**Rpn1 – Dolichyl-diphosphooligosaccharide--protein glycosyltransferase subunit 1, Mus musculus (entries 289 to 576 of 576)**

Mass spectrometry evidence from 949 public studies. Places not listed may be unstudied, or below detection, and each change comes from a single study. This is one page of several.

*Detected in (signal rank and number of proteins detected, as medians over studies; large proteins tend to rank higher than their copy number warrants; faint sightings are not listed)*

right atrium  #640 of 5500 (2 studies, 530 to 760)
aorta  #460 of 2800 (6 studies, 270 to 700)
skeletal muscle endothelial cells  #260 of 810 (1 study)
retina  #500 of 3000 (16 studies, middle half 290 to 770)
left atrium  #660 of 5300 (2 studies, 500 to 830)
intestinal dendritic cells  #220 of 580 (1 study)
8-cell embryo  #410 of 1900 (4 studies, 350 to 550)
brain  #670 of 4700 (42 studies, middle half 520 to 1100)
cultured hippocampal neurons  #680 of 4400 (1 study)
neocortex  #730 of 5100 (1 study)
Pfa1 cells  #650 of 4100 (1 study)
hippocampal slice culture  #430 of 1800 (1 study)
cerebral cortex  #720 of 4500 (15 studies, middle half 600 to 960)
pre-B cells  #580 of 3000 (2 studies, 340 to 820)
kidney medullary cells  #690 of 4200 (1 study)
frontal cortex  #790 of 5400 (2 studies, 600 to 970)
extensor digitorum longus muscle  #630 of 3400 (2 studies, 430 to 830)
suprachiasmatic nucleus  #420 of 1500 (1 study)
Pfa1 embryonic fibroblasts  #480 of 1900 (1 study)
RIL-175 cells  #480 of 1900 (1 study)
brown adipose tissue  #700 of 3800 (12 studies, middle half 420 to 820)
olfactory bulb  #690 of 3600 (3 studies, 580 to 950)
muscle-tendon junction  #700 of 3400 (1 study)
skeletal muscle  #690 of 3300 (15 studies, middle half 430 to 760)
neuroblastoma tumor  #1100 of 8200 (2 studies, 470 to 1700)
hippocampus  #790 of 4300 (42 studies, middle half 610 to 1100)
striatum  #870 of 5100 (9 studies, middle half 740 to 1100)
dendritic cells  #290 of 560 (1 study)
brainstem  #860 of 5000 (2 studies, 350 to 1400)
heart left ventricle  #660 of 2900 (7 studies, 500 to 920)
splenic CD4+ T cells  #510 of 1700 (1 study)
flexor digitorum brevis muscle  #500 of 1700 (1 study)
pancreatic cancer organoids  #890 of 5100 (1 study)
triceps brachii muscle  #560 of 2000 (1 study)
PMJ2-R cells  #240 of 370 (1 study)
cone photoreceptors  #430 of 1100 (1 study)
skeletal muscle fibers  #490 of 1500 (3 studies, 380 to 810)
corpus callosum  #930 of 5100 (2 studies, 730 to 1100)
E0771 cells  #1000 of 6000 (1 study)
cardiomyocytes  #560 of 1800 (3 studies, 460 to 730)
tibialis anterior muscle  #580 of 1900 (4 studies, 360 to 790)
morula  #650 of 2400 (4 studies, 560 to 950)
right ventricle  #920 of 4800 (4 studies, 790 to 1100)
cortex  #870 of 4200 (3 studies, 740 to 1100)
spinal cord  #760 of 3300 (5 studies, 700 to 2400)
heart  #830 of 3700 (31 studies, middle half 640 to 1100)
iKras PDAC cells  #990 of 5100 (1 study)
gastrocnemius muscle  #770 of 3100 (6 studies, 630 to 870)
dentate gyrus  #860 of 3800 (2 studies, 390 to 1300)
hypothalamus  #990 of 5000 (8 studies, middle half 710 to 1200)
left ventricle  #970 of 4700 (6 studies, 850 to 1200)
heart infarct border zone  #780 of 2900 (1 study)
cerebellum  #880 of 3600 (11 studies, middle half 570 to 950)
medial prefrontal cortex  #760 of 2400 (1 study)
bone marrow stromal cells  #440 of 800 (1 study)
saliva  #860 of 2700 (1 study)
motor cortex  #810 of 2100 (1 study)
cornea  #570 of 1000 (2 studies, 560 to 570)
soleus muscle  #1200 of 4200 (7 studies, 620 to 1700)
rectus femoris muscle  #970 of 2700 (1 study)
cornea (Mus musculus with Homo sapiens)  #550 of 830 (1 study)
cochlea  #740 of 1500 (1 study)
rod photoreceptors  #660 of 1100 (1 study)
mammary xenograft tumor (Homo sapiens with Mus musculus)  #1900 of 8100 (1 study)
pancreatic ductal adenocarcinoma xenograft (Homo sapiens with Mus musculus)  #1100 of 2800 (1 study)
nucleus accumbens  #1000 of 1900 (3 studies, 960 to 2300)
synovial fluid  #1100 of 2000 (1 study)
spleen T cells  #1600 of 3300 (1 study)
reticulocytes  #1300 of 1900 (1 study)
lens fiber cells  #1500 of 2300 (1 study)
midbrain  #2400 of 5100 (1 study)
hippocampal graft (Homo sapiens with Mus musculus)  #3200 of 7600 (1 study)

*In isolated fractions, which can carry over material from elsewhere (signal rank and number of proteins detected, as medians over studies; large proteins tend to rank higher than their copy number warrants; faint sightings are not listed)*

B16-F10 cells, protein aggregates  #12 of 1400 (1 study)
spleen, integral membranes  #21 of 2200 (1 study)
embryonic stem cells, cell surface  #15 of 1000 (1 study)
intestine, integral membranes  #21 of 1900 (1 study)
J774 macrophages, light membranes  #27 of 3100 (1 study)
bone marrow-derived dendritic cells, phagosomes  #31 of 2300 (1 study)
bone marrow, membranes  #70 of 8500 (1 study)
intestinal organoids, mitochondria  #41 of 2700 (1 study)
placenta, extracellular vesicles  #30 of 1200 (1 study)
primary hepatocytes, insoluble fraction  #51 of 2200 (1 study)
lung, integral membranes  #57 of 2200 (1 study)
testis, 80S ribosomes  #46 of 1400 (1 study)
splenic dendritic cells, intracellular compartment  #53 of 1500 (1 study)
urinary bladder, integral membranes  #67 of 1800 (1 study)
embryonic fibroblasts, membranes  #95 of 3700 (1 study)
GT1-7 cells, light organelle pellet  #98 of 3500 (1 study)
mesothelial cells, membranes  #130 of 6000 (1 study)
RAW264.7 cells, phagosomes  #91 of 2800 (1 study)
kidney, integral membranes  #74 of 1700 (1 study)
primary myoblasts, cytoplasm  #110 of 3800 (1 study)
adipocytes, extracellular vesicles  #79 of 1800 (1 study)
bone marrow-derived macrophages, phagosomes  #92 of 2100 (1 study)
neocortex, polysomes  #92 of 2000 (1 study)
pancreas, soluble fraction  #140 of 4000 (1 study)
GT1-7 cells, mitochondria  #130 of 3400 (1 study)
liver, cytoplasm  #190 of 6600 (1 study)
brown adipocytes, mitochondria  #140 of 3200 (1 study)
liver, nuclear extract  #210 of 6500 (1 study)
lung, extracellular vesicles  #150 of 2600 (1 study)
liver, post-nuclear supernatant  #180 of 3800 (1 study)
kidney, extracted fraction  #140 of 2300 (1 study)
hepatic stellate cells, membranes  #190 of 3900 (1 study)
small intestinal epithelial cells, membranes  #250 of 6400 (1 study)
M1 myeloid leukemia cells, cell surface  #90 of 800 (1 study)
skeletal muscle, integral membranes  #110 of 1100 (1 study)
prostate dorsolateral lobe, extracellular matrix  #110 of 1200 (1 study)
neocortex, 80S ribosomes  #160 of 2200 (1 study)
brain, pericentric heterochromatin  #180 of 2800 (1 study)
liver, mitochondria  #150 of 1800 (8 studies, middle half 120 to 170)
retina photoreceptor segments, photoreceptor segments  #200 of 3000 (1 study)
induced regulatory T cells, cell surface  #180 of 2400 (1 study)
tail tendon, soluble fraction  #190 of 2600 (1 study)
pluripotent stem cells, chromatin  #300 of 5600 (1 study)
embryonic stem cells, nucleus  #320 of 6700 (1 study)
cerebral cortex, synaptic fraction  #170 of 1700 (1 study)
C2C12 cells, cytoplasm  #350 of 6900 (1 study)
splenic dendritic cells, plasma membrane  #160 of 1400 (1 study)
pancreas, extracellular matrix-enriched fraction  #150 of 1200 (1 study)
brain microvessels, microvascular fragments  #420 of 9100 (1 study)
forebrain, integral membranes  #210 of 1900 (1 study)
brown adipose tissue, mitochondria  #250 of 2700 (2 studies, 210 to 280)
pancreas, peptide fraction (molecular weight cut-off filtrate)  #110 of 510 (1 study)
hippocampus, autophagic vesicles  #210 of 1800 (1 study)
retina, membranes  #260 of 2600 (2 studies, 220 to 300)
heart, integral membranes  #170 of 1100 (1 study)
B16-F1R2 cells, extracellular vesicles  #200 of 1500 (1 study)
retina outer nuclear layer, outer nuclear layer  #300 of 3200 (1 study)
blood plasma, extracellular vesicles  #150 of 670 (1 study)
spinal cord, insoluble fraction  #360 of 3800 (1 study)
B16-F10 cells, extracellular vesicles  #220 of 1400 (2 studies, 180 to 270)
4T1 cells, big extracellular vesicles  #150 of 620 (1 study)
lung, nuclear extract  #520 of 7400 (1 study)
iKras PDAC cells, OOPS organic phase  #310 of 2600 (1 study)
tail tendon, high salt/SDS extract  #210 of 1100 (1 study)
C2C12 cells, nucleus  #480 of 5800 (1 study)
frontal cortex, synaptosomes  #340 of 3000 (1 study)
macrophages, ribosomes  #240 of 1400 (1 study)
COPI vesicles  #150 of 560 (1 study)
Neuro-2a cells, soluble fraction  #220 of 1300 (1 study)
heart, membranes  #400 of 3800 (2 studies, 350 to 450)
pachytene/diplotene/diakinesis spermatocytes, chromatin  #300 of 2000 (1 study)
liver, pericentric heterochromatin  #300 of 2100 (1 study)
brain, extracellular vesicles  #270 of 1700 (4 studies, 150 to 500)
liver, membranes  #390 of 3500 (1 study)
gastrocnemius muscle, soluble fraction  #450 of 4300 (1 study)
cerebral cortex, synaptosomes  #550 of 6400 (2 studies, 240 to 860)
inferior colliculus, synaptosome-enriched P2 fraction  #480 of 4700 (1 study)
T-cell blasts, exosomes  #400 of 3100 (1 study)
brain, membranes  #450 of 3900 (3 studies, 350 to 720)
lung, insoluble fraction  #320 of 2000 (1 study)
cortical neuron soma, soma  #560 of 5800 (1 study)
MC3T3-E1 cells, matrix vesicles  #310 of 1600 (1 study)
embryonic stem cells, nuclear extract  #440 of 3200 (2 studies, 270 to 620)
skeletal muscle, soluble fraction  #440 of 3100 (1 study)
primary hepatocytes, culture medium  #430 of 2900 (1 study)
B16-F1 cells, extracellular vesicles  #310 of 1500 (1 study)
kidney tubular epithelial cells, mitochondria  #300 of 1400 (1 study)
embryonic fibroblasts, chromatin gradient fraction 2  #360 of 1900 (1 study)
kidney, nuclear extract  #710 of 7200 (1 study)
cerebral cortex, synaptoneurosomes  #790 of 8600 (1 study)
lung, soluble fraction  #370 of 1900 (1 study)
brain, synaptoneurosomes  #570 of 4300 (1 study)
hippocampus, synaptosomes  #550 of 3900 (6 studies, 290 to 1400)
leptotene/zygotene spermatocytes, chromatin  #370 of 1700 (1 study)
stem cells, chromatin  #600 of 4300 (1 study)
embryonic stem cells, mitotic chromosomes  #520 of 3100 (1 study)
T-cell blasts, T-cell immunological synaptosomes  #540 of 3300 (1 study)
striatum, synaptosomes  #830 of 7800 (1 study)
brain, synaptic vesicles  #520 of 3100 (1 study)
MH-S cells, extracellular vesicles  #610 of 4300 (1 study)
embryonic stem cells, cytosol  #540 of 3300 (1 study)
heart left ventricle, soluble fraction  #600 of 3800 (1 study)
gonadal white adipocytes, culture medium  #810 of 6900 (1 study)
brain, nucleus  #540 of 3100 (1 study)
prefrontal cortex, synaptic membranes  #550 of 3100 (1 study)
cortical neurons, axons  #340 of 1100 (1 study)
liver, nucleus  #530 of 2800 (1 study)
hippocampus, P2 membrane fraction  #540 of 2900 (1 study)
early differentiated embryonic stem cells, chromatin  #660 of 4200 (1 study)
kidney, mitochondria  #410 of 1600 (1 study)
iKras PDAC cells, RNA-bound proteins (OOPS interface)  #560 of 2600 (1 study)
hippocampus, FACS-sorted mossy fiber synaptosomes  #550 of 2400 (1 study)
heart, mitochondria  #560 of 2500 (2 studies, 330 to 790)
brain and spinal cord, myelin  #750 of 4400 (1 study)
epiblast stem cells, chromatin  #730 of 4000 (1 study)
hippocampus, synaptic membranes  #650 of 2900 (1 study)
brain, mitochondria  #650 of 2700 (2 studies, 570 to 730)
striatum synaptosomes, synaptosomes  #640 of 2500 (1 study)
heart, decellularized extracellular matrix  #660 of 2600 (1 study)
forebrain excitatory neurons, nucleus  #630 of 2100 (1 study)
striatum, synaptic membranes  #670 of 2400 (1 study)
cerebellum, synaptic membranes  #790 of 3000 (1 study)
synaptosomes  #820 of 3000 (1 study)
E0771 LM2 cells, plasma membrane  #910 of 3300 (1 study)
cerebral cortex, cytosol  #1500 of 8200 (1 study)
brain endothelial cells, extracellular vesicles  #1300 of 4900 (1 study)
embryonic stem cells, chromatin  #1400 of 5600 (2 studies, 840 to 2000)
hippocampus, cytosol  #2000 of 7800 (1 study)

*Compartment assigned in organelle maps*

endoplasmic reticulum  cortical neurons, primary neurons, kidney, liver, tibialis anterior muscle
endoplasmic reticulum and golgi apparatus  E14TG2a cells

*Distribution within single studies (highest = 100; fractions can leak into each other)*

blastocyst 100, germinal vesicle oocytes 72, metaphase II oocytes 70, 1-cell embryo 69, down to morula 29
podocytes 100, mesangial cells 59, glomerular endothelial cells 45
liver 100, kidney 49, brain 23
intestinal crypt (Paneth cell-enriched) 100, intestinal villus 69, intestinal smooth muscle 30
kidney 100, lung 80, spleen 48, thymus 42
brain pericentric heterochromatin 100, liver pericentric heterochromatin 54, brain nucleus 30, liver nucleus 29
tendon 100, muscle-tendon junction 37, skeletal muscle 27
liver 100, kidney 57, brain 29
stomach 100, large intestine 86, liver 77, bone marrow 77, down to heart 15
fractions of neural stem cells: nucleus 100, whole 72, cytosol 15
fractions of 4T1 cells: motile vesicles 100, 2800 g pellet 92, blebbisomes 58, large extracellular vesicles 25, down to small extracellular vesicles 2

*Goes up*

angiotensin II infusion vs saline, in aorta segments of adult male Apoe-/- mice: 1.6× (n=48)
angiotensin II infusion vs saline, in aorta segments of adult male Ldlr-/- mice: 1.6× (n=48)
high-fat diet vs regular chow diet, 6 months, in aorta of Ldlr-deficient mice: 1.7× (n=4)
sorafenib vs DMSO, in C2C12 mouse myotubes: 1.6× (n=3)
unstable plaque vs healthy plaque-free artery, in carotid artery and aortic vessel segments of ApoE-/- C57BL/6J mice on a high-fat diet after tandem stenosis surgery: 2× (n=8)
CD3/CD28 activation for 24 h vs non-stimulated, empty vector, in primary CD4+ T cells from mice transduced with an empty vector: 1.5× (n=4)
CD3/CD28 activation for 48 h vs non-stimulated, empty vector, in primary CD4+ T cells from mice transduced with an empty vector: 1.6× (n=4)
CYLD-deficient vs wild-type, day 3 of reprogramming, in mouse embryonic fibroblasts and early iPSC colonies during reprogramming with Yamanaka factors: 1.7× (n=3)
heterozygous Chchd10 mutant knock-in vs wild type, in heart tissue of mice: 1.4× (n=4)
Barth syndrome model vs wild type, both given solvent, in heart tissue of mice: 4.5× (n=3)
hypoxia (10% O2) 48 h vs normoxia, in mouse HL-1 cardiomyocyte cells: 1.6× (n=3)
DEN-induced tumor vs saline-treated liver, in mitochondria isolated from liver of adult C3H/HeJ mice: 1.6× (n=8)
DEN-induced tumor vs nontumor tissue of DEN-treated mice, in mitochondria isolated from liver of adult C3H/HeJ mice: 2× (n=9)
Apc/Smad4 intestinal cancer cachexia vs wild-type littermates, females, in liver of C57BL/6N-background mice: 1.4× (n=2)
Apc/Smad4 intestinal cancer cachexia vs wild-type littermates, males, in liver of C57BL/6N-background mice: 1.5× (n=2)
SEKI melanoma xenograft cachexia vs tumour-free controls, females, in liver of BALB/c nude mice: 1.3× (n=2)
IgE, IL-4 and IL-33 vs untreated, in cultured primary mouse mast cells: 1.8× (n=4)
E15.5 vs E14, in neocortex lysate of CD-1 mice: 1.6× (n=3)
24 h 2D culture of primary hepatocytes vs whole liver, in primary hepatocytes isolated from liver of adult male C57BL/6NTac mice and 2D-cultured vs liver of adult male C57BL/6NTac mice: 3.9× (n=8)
Pkp2 conditional knockout vs control, in right ventricle of mice: 1.8× (n=5)
homozygous R349P desmin knock-in vs wild type, type IIa fibers, in laser-microdissected type IIa fibers of soleus and tibialis anterior muscle from mice: 2.2× (n=3)
zygotene vs leptotene spermatocytes, in sorted male germ cells from mouse testis: 1.6× (n=3)
activated (CD11a-positive) vs control (CD11a-negative) CD4+ T cells, in P2rx7 knockout mice, in flow-sorted splenic CD4+ T cells from Plasmodium chabaudi-infected mice at day 6 of infection: 1.6× (n=3)

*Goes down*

low-quality vs standard-quality feeder layer, medium at 6 h, in conditioned medium of lethally irradiated mouse 3T3-J2 fibroblast feeder cells: quantified only in SQ 6 h (n=3)
trametinib plus nintedanib (3 days) vs untreated, in secreted proteins in concentrated culture supernatant of mouse 9091 pancreatic cancer cells: 2.2× (n=3)
4 weeks vs 1 week of age, in brain of C57BL/6J mice: 1.6× (n=9)
DSS colitis day 10 vs healthy, in decellularized extracellular matrix of colon from mice: 2.8× (n=5)
serum/LIF steady state vs 2iL ground state, in mouse E14Tg2a embryonic stem cells: 1.5× (n=3)
COX10 knockout vs wild type, in gastrocnemius muscle of adult male mice: 1.8× (n=3)
liver-specific Lonp1 knockout vs wild type, in liver of mice: 1.5× (n=3)
day 21 vs day 7 of osteogenic differentiation, in matrix vesicles isolated from extracellular matrix of MC3T3-E1 mouse osteoblast cultures: 1.4× (n=3)

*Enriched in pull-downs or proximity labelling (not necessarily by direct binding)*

TurboID-expressing cells vs untransduced cells, both with biotin and PBS, in streptavidin pull-downs of biotinylated proteins from BV-2 mouse microglia expressing TurboID alone vs streptavidin pull-downs of biotinylated proteins from untransduced BV-2 mouse microglia: 35× (n=3)
CD5-OST pull-down vs wild-type control pull-down, not stimulated, in Strep-Tactin pull-downs from short-term expanded primary CD4+ T cells of mice: 4.3× (n=3)
CD5-OST pull-down vs wild-type control pull-down, anti-CD3 and anti-CD4 stimulation for 30 s, in Strep-Tactin pull-downs from short-term expanded primary CD4+ T cells of mice: 2.6× (n=3)
CD5-OST pull-down vs wild-type control pull-down, anti-CD3 and anti-CD4 stimulation for 120 s, in Strep-Tactin pull-downs from short-term expanded primary CD4+ T cells of mice: 3× (n=3)
CD5-OST pull-down vs wild-type control pull-down, anti-CD3 and anti-CD4 stimulation for 300 s, in Strep-Tactin pull-downs from short-term expanded primary CD4+ T cells of mice: 2.7× (n=3)
CD2-OST pull-down vs untagged wild-type control, non-stimulated, in Strep-Tactin pull-downs from primary CD4+ T cells of mice: 2.9× (n=3)
TUBA4A pull-down vs GFP alone, in affinity pull-downs from cultured mouse cells: 2.5× (n=8)
TurboID pull-down vs general negative control, in TurboID streptavidin pull-downs from mouse embryonic fibroblast cells: 2.2× (n=5)
HA-ZKSCAN3 pull-down vs GFP-expressing cells, in anti-HA pull-downs from mouse embryonic stem cells: quantified only in HA-ZKSCAN3 (n=3)
hydroxylamine-treated vs no-hydroxylamine control, untreated cells, in acyl-biotin exchange pull-downs from immortalized mouse bone marrow-derived macrophages: 2.4× (n=3)
RACK2 pull-down vs beads without RACK2, in pull-downs with avidin beads from mouse liver lysate: 4.1× (n=2)
Pdzd8-3xHA knock-in pull-down vs wild-type (untagged) pull-down, in anti-HA pull-downs from neocortex of postnatal day 10 mice: 7× (n=3)
B2 SINE 5' fragment RNA pull-down vs biotin-only pull-down, in sciatic nerve axoplasm of mice, pulled down with biotinylated RNA: 4× (n=3)
B2 SINE 3' fragment RNA pull-down vs biotin-only pull-down, in sciatic nerve axoplasm of mice, pulled down with biotinylated RNA: 3.1× (n=3)

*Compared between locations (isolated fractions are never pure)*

MoVes vs small EVs, in extracellular vesicles from mouse 4T1 breast cancer cells: 61× higher (n=3)
MoVes vs large EVs, in extracellular vesicles from mouse 4T1 breast cancer cells: 3.3× higher (n=3)
brain capillary fraction vs whole brain lysate, in Mus musculus: 2.8× higher (n=4)
isolated brain endothelial cells vs full brain tissue, in Mus musculus: 3.5× higher (n=4)
secretory progenitors and deep crypt secretory cells vs stem cells, in Mus musculus: 1.9× higher (n=3)
tuft cells vs secretory progenitors and deep crypt secretory cells, in Mus musculus: 1.6× lower (n=3)
dorsal spinal cord vs dorsal root ganglia, in Mus musculus: 1.8× lower (n=6)
crypt region (Paneth cell-enriched) vs smooth muscle, in laser-capture microdissected regions of mouse small intestine: 3.2× higher (n=3)
kidney vs brain, in Mus musculus: 2.1× higher (n=2)
kidney vs brain, in Mus musculus: 1.9× higher (n=2)
kidney vs liver, ZT4, in Mus musculus nuclear extract: 3.9× lower (n=3)
kidney vs liver, ZT7, in Mus musculus nuclear extract: 4× lower (n=3)
left atrium vs left ventricle, in heart tissue of mice: 1.8× higher (n=3)
liver vs brain, in Mus musculus: 4.4× higher (n=2)
liver vs brain, in Mus musculus: 3.4× higher (n=2)
lung vs liver, ZT7, in Mus musculus nuclear extract: 3.1× lower (n=3)
lung vs liver, ZT10, in Mus musculus nuclear extract: 2.4× lower (n=3)
nucleus vs cytosol, in mouse neural stem cells: 6.7× higher (n=4)
pDC vs cDC2, in Mus musculus: 1.7× higher (n=4)
podocytes vs endothelial cells, in Mus musculus: 2× higher (n=5)
outer nuclear layer vs photoreceptor segments, in control mice, in Mus musculus: 1.8× lower (n=6)
type IIb vs type I fibers, in myosin-heavy-chain-immunolabeled, laser-microdissected skeletal muscle fibers from soleus and tibialis anterior of wild-type mice: 2.8× higher (n=15)
type IIx vs type I fibers, in myosin-heavy-chain-immunolabeled, laser-microdissected skeletal muscle fibers from soleus and tibialis anterior of wild-type mice: 1.8× higher (n=13)
epithelial cell-enriched fraction vs whole jejunum tissue, in Mus musculus: 1.6× higher (n=9)
TIS vs parental cell lysate, in Mus musculus T-cell blasts: 2.1× lower (n=3)
exosomes vs parental cell lysate, in Mus musculus T-cell blasts: 1.8× lower (n=3)
tendon vs central muscle, in soleus muscle of mice, dissected into parts: 3.7× higher (n=4)
tendon vs muscle-tendon junction, in soleus muscle of mice, dissected into parts: 2.5× higher (n=4)

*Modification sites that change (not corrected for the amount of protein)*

S519 phosphorylation (Q91YQ5): long-acting glucagon analogue vs vehicle, wild type on high-fat diet, in liver of mice: 5.4× higher (n=4)
S543 phosphorylation (Q91YQ5): 450 mOsm/l medium vs 350 mOsm/l control, both at 37 °C, in quiescent primary lung fibroblasts from mice, grown to confluence in culture: 1.6× lower (n=2)